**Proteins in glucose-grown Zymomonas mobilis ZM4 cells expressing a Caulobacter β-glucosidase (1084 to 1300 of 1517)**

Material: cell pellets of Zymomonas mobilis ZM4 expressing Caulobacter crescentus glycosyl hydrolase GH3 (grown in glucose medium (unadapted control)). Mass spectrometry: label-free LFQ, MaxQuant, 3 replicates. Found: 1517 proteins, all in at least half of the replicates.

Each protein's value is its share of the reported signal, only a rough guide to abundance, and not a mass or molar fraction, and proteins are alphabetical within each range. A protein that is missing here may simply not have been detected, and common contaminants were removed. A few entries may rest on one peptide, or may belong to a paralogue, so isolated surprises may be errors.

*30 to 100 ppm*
coaX (Type III pantothenate kinase); dnaA (Chromosomal replication initiator protein DnaA); flgI (Flagellar P-ring protein); ftsQ (Cell division protein FtsQ); glnD (Bifunctional uridylyltransferase/uridylyl-removing enzyme); grp (Glutamate uptake regulatory protein); hrcA (Heat-inducible transcription repressor HrcA); mutM (Formamidopyrimidine-DNA glycosylase); rluD (Ribosomal large subunit pseudouridine synthase D); ruvA (Holliday junction branch migration complex subunit RuvA); ybeY (Endoribonuclease YbeY); ZMO0039; ZMO0044 (Sel1 domain protein repeat-containing protein); ZMO0059 (Glycerate kinase); ZMO0060 (Uncharacterized protein); ZMO0160 (Thioesterase superfamily protein); ZMO0231 (Uncharacterized protein).
ZMO0267 (Aspartyl protease); ZMO0268 (Uncharacterized protein); ZMO0285 (RND efflux system, outer membrane lipoprotein, NodT family); ZMO0307 (Capsule polysaccharide biosynthesis protein); ZMO0313 (L-2-amino-thiazoline-4-carboxylic acid hydrolase-like protein); ZMO0343 (Probable branched-chain-amino-acid aminotransferase); ZMO0345 (Endonuclease/exonuclease/phosphatase); ZMO0459 (Lipoprotein releasing system, transmembrane protein, LolC/E family); ZMO0471 (Transcriptional regulator, LysR family); ZMO0472 (RpsU-divergently transcribed protein); ZMO0612 (Basal-body rod modification protein FlgD); ZMO0626 (RNA polymerase, sigma 28 subunit, FliA/WhiG); ZMO0631 (Sigma54 specific transcriptional regulator, Fis family); ZMO0666 (DUF1318 domain-containing protein); ZMO0680; ZMO0686 (Signal transduction protein); ZMO0746 (SH3-like domain-containing protein).
ZMO0763 (Tetratricopeptide domain protein); ZMO0777 (Beta-lactamase domain protein); ZMO0785 (Putative pre-16S rRNA nuclease); ZMO0830 (Probable peptidoglycan glycosyltransferase FtsW); ZMO0939 (Guanine deaminase); ZMO0981 (ABC transporter related protein); ZMO0992 (Peptidase S10 serine carboxypeptidase); ZMO1042 (TPM domain-containing protein); ZMO1087 (Lytic murein transglycosylase); ZMO1125 (histidine kinase); ZMO1164 (Phosphate regulon transcriptional regulatory protein PhoB); ZMO1174 (Surface antigen (D15)); ZMO1185 (Uracil-DNA glycosylase superfamily); ZMO1189 (2-polyprenylphenol 6-hydroxylase); ZMO1194 (DNA protecting protein DprA); ZMO1207 (Nitrilase/cyanide hydratase and apolipoprotein N-acyltransferase); ZMO1216 (histidine kinase).
ZMO1295; ZMO1319 (Tetratricopeptide repeat protein); ZMO1389 (Cytochrome c biogenesis protein transmembrane region); ZMO1393 (Permease YjgP/YjgQ family protein); ZMO1433 (DNA-directed DNA polymerase); ZMO1449 (Mannitol dehydrogenase domain protein); ZMO1541 (Ferrous iron transport protein B); ZMO1602 (Acyl-CoA:diacylglycerol acyltransferase); ZMO1624 (Mg chelatase, subunit ChlI); ZMO1628 (PepSY-associated TM helix domain protein); ZMO1650 (Beta-lactamase); ZMO1788 (Uncharacterized protein); ZMO1859 (Carbohydrate-selective porin OprB); ZMO1872 (DUF4230 domain-containing protein); ZMO1892 (Lipoprotein); ZMO1896; ZMO1944 (Transcriptional regulator, GntR family with aminotransferase domain).
ZMO1960 (Uncharacterized protein); ZMOp33x006; ZMOp33x008; ZMOp33x015; ZMOp36x028.

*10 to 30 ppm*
aat (Leucyl/phenylalanyl-tRNA--protein transferase); atpB (ATP synthase subunit a); ccmE (Cytochrome c-type biogenesis protein CcmE); cheD (Probable chemoreceptor glutamine deamidase CheD); coaD (Phosphopantetheine adenylyltransferase); coaE (Dephospho-CoA kinase); dxs1 (1-deoxy-D-xylulose-5-phosphate synthase 1); flgH (Flagellar L-ring protein); hemH (Ferrochelatase); ihfA (Integration host factor subunit alpha); lexA (LexA repressor); lipB (Octanoyltransferase).
lolD (Lipoprotein-releasing system ATP-binding protein LolD); rnhA (Ribonuclease H); ruvC (Crossover junction endodeoxyribonuclease RuvC); sacC (Extracellular sucrase); tdk (Thymidine kinase); xseB (Exodeoxyribonuclease 7 small subunit); ZMO0012 (Heme chaperone HemW); ZMO0035 (Ankyrin); ZMO0064 (Carbohydrate-selective porin OprB); ZMO0110 (Glycosyl transferase family 2); ZMO0174 (SnoaL); ZMO0188 (TonB-dependent siderophore receptor).
ZMO0195 (N-acetylmuramoyl-L-alanine amidase); ZMO0197 (Penicillin-binding protein 1A); ZMO0258 (histidine kinase); ZMO0271; ZMO0274 (RNA polymerase sigma-54 factor); ZMO0290 (DUF445 domain-containing protein); ZMO0314 (Cardiolipin synthase); ZMO0349 (UPF0301 protein ZMO0349); ZMO0361 (Transporter); ZMO0387 (Phage major head protein); ZMO0394 (Uncharacterized protein); ZMO0403 (Ppx/GppA phosphatase).
ZMO0445 (SGNH hydrolase-type esterase domain-containing protein); ZMO0456 (Ferredoxin); ZMO0469 (Uncharacterized protein); ZMO0479 (Peptidoglycan-binding LysM); ZMO0480 (histidine kinase); ZMO0488 (Lipoprotein); ZMO0502 (Uncharacterized protein); ZMO0508 (GCN5-related N-acetyltransferase); ZMO0573 (Glutaredoxin, GrxB family); ZMO0591 (NifU-like involved in Fe-S cluster formation); ZMO0601 (histidine kinase); ZMO0606 (Flagellar protein FlgJ N-terminal domain-containing protein).
ZMO0610 (Flagellar basal-body rod protein FlgF); ZMO0613 (Flagellar basal-body rod protein FlgC); ZMO0639 (Uncharacterized protein); ZMO0652 (Flagellar secretion chaperone FliS); ZMO0674 (Cupin domain-containing protein); ZMO0678 (Nitroreductase); ZMO0703 (Acyl-peptide hydrolase); ZMO0710 (DUF2066 domain-containing protein); ZMO0754 (Sterol-binding domain protein); ZMO0770 (Magnesium transporter MgtE); ZMO0774 (Transcriptional regulator, LysR family); ZMO0800 (ABC transporter related protein).
ZMO0809 (UPF0235 protein ZMO0809); ZMO0866 (Cation diffusion facilitator family transporter); ZMO0868 (Hopene-associated glycosyltransferase HpnB); ZMO0873 (Hopanoid-associated phosphorylase); ZMO0877 (Uncharacterized protein); ZMO0880 (histidine kinase); ZMO0882 (Methyl-accepting chemotaxis sensory transducer); ZMO0907 (Glucans biosynthesis glucosyltransferase H); ZMO0915 (P-type Cu(+) transporter); ZMO0928 (Peptidase S58 DmpA); ZMO0947 (Glycosyl transferase family 2); ZMO0950 (GCN5-related N-acetyltransferase).
ZMO0972 (Hopanoid biosynthesis associated glycosyl transferase protein HpnI); ZMO0996 (MscS Mechanosensitive ion channel); ZMO1018 (Phospholipid/cholesterol/gamma-HCH transport system permease protein); ZMO1027 (Anaerobic ribonucleoside-triphosphate reductase activating protein); ZMO1091 (DNA polymerase III, delta prime subunit); ZMO1101 (tRNA threonylcarbamoyladenosine biosynthesis protein TsaE); ZMO1102 (histidine kinase); ZMO1143 (Chloramphenicol acetyltransferase); ZMO1169 (ATPase BadF/BadG/BcrA/BcrD type); ZMO1176 (histidine kinase); ZMO1231 (Single-stranded-DNA-specific exonuclease RecJ); ZMO1232 (Glycosyl transferase group 1).
ZMO1264 (Mandelate racemase/muconate lactonizing protein); ZMO1286 (Sorbitol dehydrogenase small subunit); ZMO1308 (DNA polymerase III chi subunit HolC); ZMO1317 (Thymidylate kinase); ZMO1322 (Two component transcriptional regulator, winged helix family); ZMO1327 (Phosphocarrier, HPr family); ZMO1336 (Transcriptional regulator, LysR family); ZMO1394 (Permease YjgP/YjgQ family protein); ZMO1399 (Fatty acid hydroxylase); ZMO1428 (Diacylglycerol kinase catalytic region); ZMO1447 (GumN family protein); ZMO1450 (Deoxyribodipyrimidine photo-lyase).
ZMO1458 (Uncharacterized protein); ZMO1527 (Acriflavin resistance protein); ZMO1563 (Salt-induced outer membrane protein); ZMO1568 (TonB-dependent receptor); ZMO1574 (Transcriptional regulator, LysR family); ZMO1578 (Short-chain dehydrogenase/reductase SDR); ZMO1579 (Hydrolases of the alpha/beta superfamily K06889); ZMO1611 (DUF3618 domain-containing protein); ZMO1634 (Smr protein/MutS2); ZMO1641 (DUF4136 domain-containing protein); ZMO1648 (Type-5 uracil-DNA glycosylase); ZMO1655 (Antioxidant, AhpC/TSA family protein).
ZMO1662; ZMO1676 (DUF721 domain-containing protein); ZMO1677 (Adenine DNA glycosylase); ZMO1696 (Zinc-type alcohol dehydrogenase-like protein); ZMO1734 (CDP-glycerol:poly(Glycerophosphate) glycerophosphotransferase); ZMO1735 (Glycosyl transferase group 1); ZMO1739 (Signal transduction histidine kinase, LytS); ZMO1743 (Bis(5'nucleosyl)-tetraphosphatase, ApaH); ZMO1806 (Acetyltransferase); ZMO1809; ZMO1822 (TonB-dependent siderophore receptor); ZMO1857 (Transcriptional regulator, LysR family).
ZMO1875 (Aldolase); ZMO1884; ZMO1916 (Uncharacterized protein); ZMO1919 (Thiol-disulfide isomerase); ZMO1945 (Phenazine biosynthesis protein PhzF family); ZMO1949 (Ribosyldihydronicotinamide dehydrogenase (Quinone)); ZMO1950 (Aminotransferase); ZMO1967 (beta-lactamase); ZMO1975 (Ornithine cyclodeaminase/mu-crystallin); ZMO1979 (Chromosome partitioning protein ParA); ZMO2007 (DUF2155 domain-containing protein); ZMOp32x008.
ZMOp32x009; ZMOp33x002; ZMOp33x003; ZMOp33x011; ZMOp33x018; ZMOp33x019; ZMOp36x029; ZMOp36x032; ZMOp39x004; ZMOp39x015; ZMOp39x027; ZMOp39x034.